# RGA1 – Rho-type GTPase-activating protein 1 in Saccharomyces cerevisiae [P39083]

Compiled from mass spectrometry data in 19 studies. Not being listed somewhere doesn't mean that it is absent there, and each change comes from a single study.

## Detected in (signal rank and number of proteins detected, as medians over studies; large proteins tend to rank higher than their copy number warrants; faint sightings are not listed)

cultured cells: no. 2200 of 3900 (13 studies, middle half 1900 to 2600)

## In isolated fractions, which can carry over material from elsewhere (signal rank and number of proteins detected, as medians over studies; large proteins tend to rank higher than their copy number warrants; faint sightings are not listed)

cultured cells, vacuolar membrane: no. 730 of 2600 (1 study)

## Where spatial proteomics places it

cytosol: yeast cells

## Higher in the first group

Zeocin vs untreated, in wild-type cells [chromatin fraction of alpha-factor G1-arrested Saccharomyces cerevisiae cells]: 1.4-fold (n=3)
Hsf1 depletion with Msn2/Msn4 deletion vs control strain, at 37 °C for 30 min [Saccharomyces cerevisiae anchor-away strain cells]: 2.4-fold (n=3)

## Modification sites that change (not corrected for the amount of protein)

S331 phosphorylation (P39083): starvation vs exponential growth [Saccharomyces cerevisiae BY4741 cells]: 35-fold lower (n=2)
S388 phosphorylation (P39083): starvation vs exponential growth [Saccharomyces cerevisiae BY4741 cells]: 3.8-fold higher (n=2)
S409 phosphorylation (P39083): nitrogen starvation vs exponential growth, wild type [Saccharomyces cerevisiae wild-type cells grown in synthetic dextrose complete medium]: 1.9-fold lower (n=6)
S445 phosphorylation (P39083): starvation vs exponential growth [Saccharomyces cerevisiae BY4741 cells]: quantified only in Exponential (n=2)
S521 phosphorylation (P39083): nitrogen starvation vs exponential growth, wild type [Saccharomyces cerevisiae wild-type cells grown in synthetic dextrose complete medium]: 1.7-fold higher (n=6)
S537 phosphorylation (P39083): rapamycin for 1 h vs untreated, in npr1 deletion cells [Saccharomyces cerevisiae cells grown in synthetic dextrose complete medium]: 1.9-fold lower (n=3)
S547 phosphorylation (P39083): nitrogen starvation vs exponential growth, wild type [Saccharomyces cerevisiae wild-type cells grown in synthetic dextrose complete medium]: 7-fold higher (n=6)
S557 phosphorylation (P39083): nitrogen starvation vs exponential growth, wild type [Saccharomyces cerevisiae wild-type cells grown in synthetic dextrose complete medium]: 1.7-fold lower (n=6)
S559 phosphorylation (P39083): nitrogen starvation vs exponential growth, wild type [Saccharomyces cerevisiae wild-type cells grown in synthetic dextrose complete medium]: 1.5-fold lower (n=6)
S593 phosphorylation (P39083): nitrogen starvation vs exponential growth, wild type [Saccharomyces cerevisiae wild-type cells grown in synthetic dextrose complete medium]: 1.9-fold lower (n=6)
S652 phosphorylation (P39083): nitrogen starvation vs exponential growth, wild type [Saccharomyces cerevisiae wild-type cells grown in synthetic dextrose complete medium]: 2-fold lower (n=6)
S689 phosphorylation (P39083): nitrogen starvation vs exponential growth, wild type [Saccharomyces cerevisiae wild-type cells grown in synthetic dextrose complete medium]: 2-fold lower (n=6)
S776 phosphorylation (P39083): rapamycin for 1 h vs untreated, in npr1 deletion cells [Saccharomyces cerevisiae cells grown in synthetic dextrose complete medium]: 2-fold higher (n=3)
S776 phosphorylation (P39083): nitrogen starvation vs exponential growth, wild type [Saccharomyces cerevisiae wild-type cells grown in synthetic dextrose complete medium]: 2-fold higher (n=6)
T278 phosphorylation (P39083): 8 days of starvation vs exponential growth, both untreated [Saccharomyces cerevisiae cells grown in SD medium]: 2.9-fold lower (n=3)
T278 phosphorylation (P39083): heat shock vs exponential growth, both untreated [Saccharomyces cerevisiae cells grown in SD medium]: 3.6-fold lower (n=3)